Cracr2b (EF-hand calcium-binding domain-containing protein 4A), Mus musculus

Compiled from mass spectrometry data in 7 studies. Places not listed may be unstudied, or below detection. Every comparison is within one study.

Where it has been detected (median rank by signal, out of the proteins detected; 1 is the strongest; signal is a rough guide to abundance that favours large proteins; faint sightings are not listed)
  calvaria  #800 of 4600 (1 study)
  pelvis  #1700 of 6100 (1 study)
  forearm bone  #1900 of 6400 (1 study)
  glomerulus  #2900 of 7400 (2 studies, 1900 to 3900)
  brain endothelial cells  #3300 of 5500 (1 study)
  kidney glomerulus  #4700 of 8800 (1 study)
  glomeruli  #5600 of 9700 (1 study)
  stomach  #5300 of 7700 (1 study)

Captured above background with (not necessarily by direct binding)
  pull-downs from nucleoplasmic fractions of livers of wild-type mice vs pull-downs from pooled nucleoplasmic and nucleolar fractions of livers of wild-type mice; BMAL1 pull-down vs IgG, nucleoplasmic fraction at ZT8: 4× (n=4)
  pull-downs from nucleolar fractions of livers of wild-type mice vs pull-downs from pooled nucleoplasmic and nucleolar fractions of livers of wild-type mice; BMAL1 pull-down vs IgG, nucleolar fraction at ZT8: 5.5× (n=4)
  pull-downs from nucleoplasmic fractions of livers of wild-type mice vs pull-downs from pooled nucleoplasmic and nucleolar fractions of livers of wild-type mice; BMAL1 pull-down vs IgG, nucleoplasmic fraction at ZT20: quantified only in BMAL1 NP ZT20 (n=4)
  pull-downs from nucleolar fractions of livers of wild-type mice vs pull-downs from pooled nucleoplasmic and nucleolar fractions of livers of wild-type mice; BMAL1 pull-down vs IgG, nucleolar fraction at ZT20: quantified only in BMAL1 NO ZT20 (n=4)